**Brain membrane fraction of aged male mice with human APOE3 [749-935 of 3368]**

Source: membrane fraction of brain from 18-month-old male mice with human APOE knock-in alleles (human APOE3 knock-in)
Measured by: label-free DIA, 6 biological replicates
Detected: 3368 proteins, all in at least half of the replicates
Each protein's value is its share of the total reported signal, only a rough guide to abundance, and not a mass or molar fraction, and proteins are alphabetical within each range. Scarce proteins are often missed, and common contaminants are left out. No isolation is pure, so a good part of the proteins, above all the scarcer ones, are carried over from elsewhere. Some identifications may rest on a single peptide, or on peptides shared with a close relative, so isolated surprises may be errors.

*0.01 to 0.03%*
Mitochondrial potassium channel ATP-binding subunit (Abcb8) [Q9CXJ4]: annotated in: mitochondrion; Lysophosphatidylserine lipase ABHD12 (Abhd12) [Q99LR1]: annotated in: endoplasmic reticulum and mitochondrion; Abl interactor 2 (Abi2) [P62484]: annotated in: cell projection and lamellipodium; 3-ketoacyl-CoA thiolase, mitochondrial (Acaa2) [Q8BWT1]: annotated in: mitochondrion; Complex I assembly factor ACAD9, mitochondrial (Acad9) [Q8JZN5]: annotated in: mitochondrion; Long-chain specific acyl-CoA dehydrogenase, mitochondrial (Acadl) [P51174]: annotated in: mitochondrion; Acyl-coenzyme A thioesterase 9, mitochondrial (Acot9) [Q9R0X4]: annotated in: mitochondrion; Long-chain-fatty-acid--CoA ligase 1 (Acsl1) [P41216]: annotated in: mitochondrion and peroxisome; 1-acyl-sn-glycerol-3-phosphate acyltransferase gamma (Agpat3) [Q9D517]: annotated in: endoplasmic reticulum and nucleus; Agrin (Agrn) [A2ASQ1]: annotated in: synapse and cell membrane; THO complex subunit 4 (Alyref) [O08583]: annotated in: nucleus and cytoplasm; Ankyrin-3 (Ank3) [G5E8K5]: annotated in: cytoplasm and cytoskeleton; Ankyrin repeat and sterile alpha motif domain-containing protein 1B (Anks1b) [Q8BIZ1]: annotated in: cytoplasm and nucleus; ADP-ribosylation factor 1 (Arf1) [P84078]: annotated in: Golgi and synapse; ADP-ribosylation factor 6 (Arf6) [P62331]: annotated in: cytoplasm and cytosol; Sarcoplasmic/endoplasmic reticulum calcium ATPase 1 (Atp2a1) [Q8R429]: annotated in: endoplasmic reticulum and sarcoplasmic reticulum membrane; BTB/POZ domain-containing protein 17 (Btbd17) [Q9DB72]: annotated in: secreted; Carbonic anhydrase 14 (Ca14) [Q9WVT6]: annotated in: membrane; Voltage-dependent L-type calcium channel subunit beta-3 (Cacnb3) [P54285]: annotated in: cytoplasm; Calcium-dependent secretion activator 1 (Cadps) [Q80TJ1]: annotated in: synapse and cytoplasmic vesicle; Adenylyl cyclase-associated protein 1 (Cap1) [P40124]: annotated in: cell membrane; Caskin-1 (Caskin1) [Q6P9K8]: annotated in: cytoplasm; T-complex protein 1 subunit beta (Cct2) [P80314]: annotated in: cytoplasm; T-complex protein 1 subunit epsilon (Cct5) [P80316]: annotated in: cytoplasm and cytoskeleton; T-complex protein 1 subunit eta (Cct7) [P80313]: annotated in: cytoplasm.
OX-2 membrane glycoprotein (Cd200) [O54901]: annotated in: cell membrane; MICOS complex subunit Mic25 (Chchd6) [Q91VN4]: annotated in: mitochondrion; CLIP-associating protein 2 (Clasp2) [Q8BRT1]: annotated in: cytoplasm and cytoskeleton; CAP-Gly domain-containing linker protein 2 (Clip2) [Q9Z0H8]: annotated in: cytoplasm and cytoskeleton; Clathrin light chain A (Clta) [O08585]: annotated in: cytoplasmic vesicle membrane and membrane; UMP-CMP kinase (Cmpk1) [Q9DBP5]: annotated in: nucleus and cytoplasm; Collagen alpha-1(I) chain (Col1a1) [P11087]: annotated in: secreted and extracellular space; Coronin-2B (Coro2b) [Q8BH44]: annotated in: cytoplasm and cytoskeleton; Cytochrome c oxidase subunit 7A2, mitochondrial (Cox7a2) [P48771]: annotated in: mitochondrion; Ketimine reductase mu-crystallin (Crym) [O54983]: annotated in: cytoplasm; Chondroitin sulfate proteoglycan 5 (Cspg5) [Q71M36]: annotated in: cell membrane and synaptic cell membrane; C-terminal-binding protein 1 (Ctbp1) [O88712]: annotated in: cytoplasm and nucleus; Cathepsin D (Ctsd) [P18242]: annotated in: lysosome and melanosome; CYFIP-related Rac1 interactor B (Cyrib) [Q921M7]: annotated in: membrane and mitochondrion; Cytohesin-2 (Cyth2) [P63034]: annotated in: cell membrane and cytoplasm; Dynactin subunit 2 (Dctn2) [Q99KJ8]: annotated in: cytoplasm and cytoskeleton; Dolichyl-diphosphooligosaccharide--protein glycosyltransferase 48 kDa subunit (Ddost) [O54734]: annotated in: endoplasmic reticulum; Spliceosome RNA helicase Ddx39b (Ddx39b) [Q9Z1N5]: annotated in: nucleus and cytoplasm; ATP-dependent RNA helicase DDX3X (Ddx3x) [Q62167]: annotated in: cell membrane and nucleus; Diacylglycerol kinase beta (Dgkb) [Q6NS52]: annotated in: postsynaptic cell membrane and cell membrane; Disks large homolog 1 (Dlg1) [Q811D0]: annotated in: cell membrane and basolateral cell membrane; DmX-like protein 2 (Dmxl2) [Q8BPN8]: annotated in: cytoplasmic vesicle and secretory vesicle; Auxilin (Dnajc6) [Q80TZ3]: annotated in: cytoplasmic vesicle and clathrin-coated vesicle; Dynein light chain roadblock-type 1 (Dynlrb1) [P62627]: annotated in: cytoplasm and cytoskeleton; Enoyl-CoA hydratase, mitochondrial (Echs1) [Q8BH95]: annotated in: mitochondrion.
Elongation factor 1-beta (Eef1b) [O70251]; Elongation factor 2 (Eef2) [P58252]: annotated in: cytoplasm and nucleus; EH domain-containing protein 3 (Ehd3) [Q9QXY6]: annotated in: recycling endosome membrane and cell membrane; Eukaryotic initiation factor 4A-III (Eif4a3) [Q91VC3]: annotated in: nucleus and cytoplasm; Glycerophosphocholine cholinephosphodiesterase ENPP6 (Enpp6) [Q8BGN3]: annotated in: cell membrane; Erlin-2 (Erlin2) [Q8BFZ9]: annotated in: endoplasmic reticulum; Ermin (Ermn) [Q5EBJ4]: annotated in: cytoplasm and cytoskeleton; Endoplasmic reticulum resident protein 29 (Erp29) [P57759]: annotated in: endoplasmic reticulum and melanosome; Electron transfer flavoprotein-ubiquinone oxidoreductase, mitochondrial (Etfdh) [Q921G7]: annotated in: mitochondrion; RNA-binding protein EWS (Ewsr1) [Q61545]: annotated in: nucleus and cytoplasm; Fatty acid-binding protein 5 (Fabp5) [Q05816]: annotated in: cytoplasm and nucleus; Oxaloacetate tautomerase Fahd2a, mitochondrial (Fahd2a) [Q3TC72]: annotated in: mitochondrion; Fatty acid synthase (Fasn) [P19096]: annotated in: cytoplasm and melanosome; Ubiquitin-like FUBI-ribosomal protein eS30 fusion protein (Fau) [P62862]: annotated in: nucleus and cytoplasm; F-box only protein 2 (Fbxo2) [Q80UW2]: annotated in: cytoplasm and microsome membrane; DOMON domain-containing protein FRRS1L (Frrs1l) [B1AXV0]: annotated in: cell membrane and synapse; Phospholemman (Fxyd1) [Q9Z239]: annotated in: cell membrane and sarcolemma; FXYD domain-containing ion transport regulator 6 (Fxyd6) [Q9D164]: annotated in: cell membrane; Gamma-aminobutyric acid receptor subunit beta-2 (Gabrb2) [P63137]: annotated in: postsynaptic cell membrane and cell membrane; Guanine deaminase (Gda) [Q9R111]; Rab GDP dissociation inhibitor beta (Gdi2) [Q61598]: annotated in: cytoplasm and membrane; ATPase GET3 (Get3) [O54984]: annotated in: cytoplasm and endoplasmic reticulum; ARF GTPase-activating protein GIT1 (Git1) [Q68FF6]: annotated in: cytoplasm and presynapse; Guanine nucleotide-binding protein G(i) subunit alpha-3 (Gnai3) [Q9DC51]: annotated in: cytoplasm and cell membrane; Guanine nucleotide-binding protein G(t) subunit alpha-2 (Gnat2) [P50149]: annotated in: cell projection and cilium.
Guanine nucleotide-binding protein G(I)/G(S)/G(O) subunit gamma-12 (Gng12) [Q9DAS9]: annotated in: cell membrane; Guanine nucleotide-binding protein G(I)/G(S)/G(O) subunit gamma-4 (Gng4) [P50153]: annotated in: cell membrane; Glycerol-3-phosphate dehydrogenase [NAD(+)], cytoplasmic (Gpd1) [P13707]: annotated in: cytoplasm; Gephyrin (Gphn) [Q8BUV3]: annotated in: postsynaptic cell membrane and cell membrane; Glutamate receptor 1 (Gria1) [P23818]: annotated in: cell membrane and endoplasmic reticulum; Glutamate receptor 3 (Gria3) [Q9Z2W9]: annotated in: cell membrane and postsynaptic cell membrane; Glycogen synthase kinase-3 beta (Gsk3b) [Q9WV60]: annotated in: cytoplasm and nucleus; Hydroxyacyl-coenzyme A dehydrogenase, mitochondrial (Hadh) [Q61425]: annotated in: mitochondrion and nucleus; Hyaluronan and proteoglycan link protein 1 (Hapln1) [Q9QUP5]: annotated in: secreted and extracellular space; 3-hydroxyisobutyrate dehydrogenase, mitochondrial (Hibadh) [Q99L13]: annotated in: mitochondrion; Hexokinase HKDC1 (Hkdc1) [Q91W97]: annotated in: cytoplasm and mitochondrion; Heterogeneous nuclear ribonucleoprotein A/B (Hnrnpab) [Q99020]: annotated in: nucleus and cytoplasm; Heterogeneous nuclear ribonucleoprotein D-like (Hnrnpdl) [Q9Z130]: annotated in: nucleus and cytoplasm; Hippocalcin-like protein 4 (Hpcal4) [Q8BGZ1]; Basement membrane-specific heparan sulfate proteoglycan core protein (Hspg2) [Q05793]: annotated in: secreted and extracellular space; Hypoxia up-regulated protein 1 (Hyou1) [Q9JKR6]: annotated in: endoplasmic reticulum; Isoleucine--tRNA ligase, mitochondrial (Iars2) [Q8BIJ6]: annotated in: mitochondrion; Isocitrate dehydrogenase [NADP], mitochondrial (Idh2) [P54071]: annotated in: mitochondrion; Interleukin enhancer-binding factor 2 (Ilf2) [Q9CXY6]: annotated in: nucleus and nucleolus; IQ motif and SEC7 domain-containing protein 1 (Iqsec1) [Q8R0S2]: annotated in: cytoplasm and nucleus; IQ motif and SEC7 domain-containing protein 2 (Iqsec2) [Q5DU25]: annotated in: cytoplasm; Inositol-trisphosphate 3-kinase A (Itpka) [Q8R071]: annotated in: cytoplasm and cytoskeleton; Voltage-gated potassium channel KCNC3 (Kcnc3) [Q63959]: annotated in: cell membrane and presynaptic cell membrane; KH domain-containing, RNA-binding, signal transduction-associated protein 1 (Khdrbs1) [Q60749]: annotated in: nucleus and cytoplasm; Far upstream element-binding protein 2 (Khsrp) [Q3U0V1]: annotated in: nucleus and cytoplasm.
Importin subunit beta-1 (Kpnb1) [P70168]: annotated in: cytoplasm and nucleus; Protein lin-7 homolog A (Lin7a) [Q8JZS0]: annotated in: cell membrane and basolateral cell membrane; Leucine-rich repeat and immunoglobulin-like domain-containing nogo receptor-interacting protein 1 (Lingo1) [Q9D1T0]: annotated in: cell membrane; Lamin-B2 (Lmnb2) [P21619]: annotated in: nucleus; Leucine-rich repeat-containing protein 57 (Lrrc57) [Q9D1G5]: annotated in: membrane; Leucine-rich repeat-containing protein 59 (Lrrc59) [Q922Q8]: annotated in: microsome membrane and endoplasmic reticulum; Leucine-rich repeat-containing protein 7 (Lrrc7) [Q80TE7]: annotated in: cytoplasm and postsynaptic density; Dual specificity mitogen-activated protein kinase kinase 1 (Map2k1) [P31938]: annotated in: cytoplasm and cytoskeleton; Mitogen-activated protein kinase 1 (Mapk1) [P63085]: annotated in: cytoplasm and cytoskeleton; Microtubule-associated protein RP/EB family member 3 (Mapre3) [Q6PER3]: annotated in: cytoplasm and cytoskeleton; Misshapen-like kinase 1 (Mink1) [Q9JM52]: annotated in: cytoplasm and postsynaptic density; Mitochondrial pyruvate carrier 2 (Mpc2) [Q9D023]: annotated in: mitochondrion; MAGUK p55 subfamily member 3 (Mpp3) [O88910]: annotated in: apical cell membrane and cell membrane; Myeloid-associated differentiation marker (Myadm) [O35682]: annotated in: membrane; Unconventional myosin-XVIIIa (Myo18a) [Q9JMH9]: annotated in: Golgi and cytoplasm; Unconventional myosin-Ib (Myo1b) [P46735]; Neutral cholesterol ester hydrolase 1 (Nceh1) [Q8BLF1]: annotated in: cell membrane and microsome; NADH dehydrogenase [ubiquinone] flavoprotein 3, mitochondrial (Ndufv3) [Q8BK30]: annotated in: mitochondrion; Neuroligin-3 (Nlgn3) [Q8BYM5]: annotated in: cell membrane and synapse; Neuronal pentraxin-1 (Nptx1) [Q62443]: annotated in: secreted and cytoplasmic vesicle; Neurexin-3 (Nrxn3) [Q6P9K9]: annotated in: presynaptic cell membrane; Opalin (Opalin) [Q7M750]: annotated in: cell membrane; Polyadenylate-binding protein 1 (Pabpc1) [P29341]: annotated in: cytoplasm and stress granule; Protein PALS2 (Pals2) [Q9JLB0]: annotated in: membrane; Parkinson disease protein 7 homolog (Park7) [Q99LX0]: annotated in: cell membrane and cytoplasm.
Poly(rC)-binding protein 2 (Pcbp2) [Q61990]: annotated in: nucleus and cytoplasm; Propionyl-CoA carboxylase alpha chain, mitochondrial (Pcca) [Q91ZA3]: annotated in: mitochondrion; Calmodulin regulator protein PCP4 (Pcp4) [P63054]; [Pyruvate dehydrogenase (acetyl-transferring)] kinase isozyme 3, mitochondrial (Pdk3) [Q922H2]: annotated in: mitochondrion; PEX5-related protein (Pex5l) [Q8C437]: annotated in: cytoplasm and membrane; Profilin-1 (Pfn1) [P62962]: annotated in: cytoplasm and cytoskeleton; Phosphatidylinositol 4-phosphate 5-kinase type-1 gamma (Pip5k1c) [O70161]: annotated in: cell membrane and endomembrane system; Plexin-A4 (Plxna4) [Q80UG2]: annotated in: cell membrane; Serine/threonine-protein phosphatase 2B catalytic subunit beta isoform (Ppp3cb) [P48453]: annotated in: cytoplasm; Calcineurin subunit B type 1 (Ppp3r1) [Q63810]: annotated in: cytoplasm and cytosol; cAMP-dependent protein kinase catalytic subunit alpha (Prkaca) [P05132]: annotated in: cytoplasm and cell membrane; cAMP-dependent protein kinase type I-alpha regulatory subunit (Prkar1a) [Q9DBC7]: annotated in: cell membrane; Proteasome subunit alpha type-4 (Psma4) [Q9R1P0]: annotated in: cytoplasm and nucleus; 26S proteasome regulatory subunit 6B (Psmc4) [P54775]: annotated in: cytoplasm and nucleus; Glycogen phosphorylase, muscle form (Pygm) [Q9WUB3]; Ras-related protein Rab-6A (Rab6a) [P35279]: annotated in: Golgi and cytoplasmic vesicle; Ras-related protein Rap-2a (Rap2a) [Q80ZJ1]: annotated in: midbody and cell projection; Ras-related protein Rap-2c (Rap2c) [Q8BU31]: annotated in: cytoplasm and recycling endosome membrane; Regulator of G-protein signaling 7 (Rgs7) [O54829]: annotated in: cytoplasm and cytosol; Rho-related GTP-binding protein RhoB (Rhob) [P62746]: annotated in: late endosome membrane and cell membrane; Regulator of microtubule dynamics protein 3 (Rmdn3) [Q3UJU9]: annotated in: mitochondrion and cytoplasm; Large ribosomal subunit protein uL1 (Rpl10a) [P53026]: annotated in: cytoplasm; Large ribosomal subunit protein uL5 (Rpl11) [Q9CXW4]: annotated in: nucleus and nucleolus; Large ribosomal subunit protein uL23 (Rpl23a) [P62751]: annotated in: cytoplasm and nucleus; Large ribosomal subunit protein eL24 (Rpl24) [Q8BP67]: annotated in: cytoplasm.
Large ribosomal subunit protein eL36 (Rpl36) [P47964]: annotated in: cytoplasm and cytosol; Large ribosomal subunit protein eL8 (Rpl7a) [P12970]: annotated in: cytoplasm; Large ribosomal subunit protein uL10 (Rplp0) [P14869]: annotated in: nucleus and cytoplasm; Small ribosomal subunit protein uS8 (Rps15a) [P62245]: annotated in: cytoplasm and nucleus; Small ribosomal subunit protein uS5 (Rps2) [P25444]: annotated in: cytoplasm and nucleus; Small ribosomal subunit protein uS3 (Rps3) [P62908]: annotated in: cytoplasm and nucleus; Secretory carrier-associated membrane protein 1 (Scamp1) [Q8K021]: annotated in: Golgi and recycling endosome membrane; Sodium channel regulatory subunit beta-2 (Scn2b) [Q56A07]: annotated in: cell membrane and cell projection; Septin-2 (Septin2) [P42208]: annotated in: cytoplasm and cytoskeleton; Septin-9 (Septin9) [Q80UG5]: annotated in: cytoplasm and cytoskeleton; Splicing factor 3B subunit 3 (Sf3b3) [Q921M3]: annotated in: nucleus; SH3 and multiple ankyrin repeat domains protein 3 (Shank3) [Q4ACU6]: annotated in: cytoplasm and synapse; S-phase kinase-associated protein 1 (Skp1) [Q9WTX5]; Sickle tail protein (Skt) [A2AQ25]: annotated in: cytoplasm and cytoskeleton; Neutral amino acid transporter A (Slc1a4) [O35874]: annotated in: membrane and melanosome; Sodium/potassium/calcium exchanger 2 (Slc24a2) [Q8BUN9]: annotated in: cell membrane; Mitochondrial glutamate carrier 2 (Slc25a18) [Q9DB41]: annotated in: mitochondrion; Solute carrier family 25 member 35 (Slc25a35) [Q5SWT3]: annotated in: mitochondrion; Vesicular inhibitory amino acid transporter (Slc32a1) [O35633]: annotated in: cytoplasmic vesicle membrane and presynapse; Sodium-coupled neutral amino acid transporter 3 (Slc38a3) [Q9DCP2]: annotated in: cell membrane and basolateral cell membrane; Choline transporter-like protein 2 (Slc44a2) [Q8BY89]: annotated in: cell membrane and mitochondrion; Sodium-driven chloride bicarbonate exchanger (Slc4a10) [Q5DTL9]: annotated in: basolateral cell membrane and apical cell membrane; Sodium/calcium exchanger 1 (Slc8a1) [P70414]: annotated in: cell membrane; Staphylococcal nuclease domain-containing protein 1 (Snd1) [Q78PY7]: annotated in: cytoplasm and nucleus; U1 small nuclear ribonucleoprotein 70 kDa (Snrnp70) [Q62376]: annotated in: nucleus and nucleoplasm.
Small nuclear ribonucleoprotein E (Snrpe) [P62305]: annotated in: cytoplasm and cytosol; Synaptoporin (Synpr) [Q8BGN8]: annotated in: cytoplasmic vesicle and secretory vesicle; Synaptotagmin-7 (Syt7) [Q9R0N7]: annotated in: cell membrane and presynaptic cell membrane; T-complex protein 1 subunit alpha (Tcp1) [P11983]: annotated in: cytoplasm and cytosol; Threonine synthase-like 1 (Thnsl1) [Q8BH55]; Mitochondrial import inner membrane translocase subunit TIM50 (Timm50) [Q9D880]: annotated in: mitochondrion; Talin-2 (Tln2) [Q71LX4]: annotated in: cytoplasm and cell junction; Cell cycle control protein 50A (Tmem30a) [Q8VEK0]: annotated in: membrane and cell membrane; Toll-interacting protein (Tollip) [Q9QZ06]: annotated in: cytoplasm and endosome; Tetraspanin-7 (Tspan7) [Q62283]: annotated in: membrane; Ubiquitin carboxyl-terminal hydrolase 5 (Usp5) [P56399]: annotated in: cytoplasm and stress granule; Actin-binding protein WASF1 (Wasf1) [Q8R5H6]: annotated in: cytoplasm and cytoskeleton.